hCG_39762, HCG39762, isoform CRA_c in Homo sapiens [A0A024R4Y2]

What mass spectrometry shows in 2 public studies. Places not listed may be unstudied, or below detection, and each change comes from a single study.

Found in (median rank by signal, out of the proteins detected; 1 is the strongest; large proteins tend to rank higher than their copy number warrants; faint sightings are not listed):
* T2 cells [#2500 of 4700 (1 study)]

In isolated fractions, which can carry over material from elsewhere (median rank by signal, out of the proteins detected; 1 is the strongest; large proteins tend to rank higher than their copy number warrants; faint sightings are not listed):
* monocyte-derived macrophages, cell surface [#260 of 890 (1 study)]

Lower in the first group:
* interleukin-4 (M2a polarisation) vs M-CSF-only control [surface proteins of human monocyte-derived macrophages differentiated in culture from CD14+ blood monocytes]: 2.4-fold (n=2)